Title: Sus scrofa XP_013837621.1 elongation factor G, mitochondrial isoform X2

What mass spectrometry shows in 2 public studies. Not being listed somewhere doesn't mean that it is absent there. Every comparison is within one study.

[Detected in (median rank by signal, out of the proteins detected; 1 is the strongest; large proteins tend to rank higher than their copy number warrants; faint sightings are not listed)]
  skeletal muscle (thigh)  rank 1000 of 1700 (1 study)
  heart  rank 1000 of 1700 (1 study)

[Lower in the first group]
  DMD exon 52 deletion vs wild type, younger than 1 week — skeletal muscle of domestic pigs — 2.2× (n=4)